Title: PPP1R9A (Neurabin-1), Macaca mulatta

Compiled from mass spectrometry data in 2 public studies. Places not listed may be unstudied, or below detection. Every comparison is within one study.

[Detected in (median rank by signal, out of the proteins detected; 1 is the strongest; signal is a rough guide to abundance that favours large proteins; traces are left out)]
• hippocampus [no. 1800 of 5800 (1 study)]
• frontal pole [no. 1900 of 6000 (1 study)]
• superior temporal gyrus [no. 2200 of 6000 (1 study)]
• hypothalamus [no. 2900 of 6100 (1 study)]
• adrenal gland [no. 3200 of 7100 (1 study)]
• skin of back [no. 2900 of 5300 (1 study)]
• supramarginal gyrus [no. 3700 of 6200 (1 study)]

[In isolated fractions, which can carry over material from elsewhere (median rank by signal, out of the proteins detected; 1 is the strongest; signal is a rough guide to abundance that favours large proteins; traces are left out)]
• prefrontal cortex, heat-stable fraction [no. 270 of 1200 (1 study)]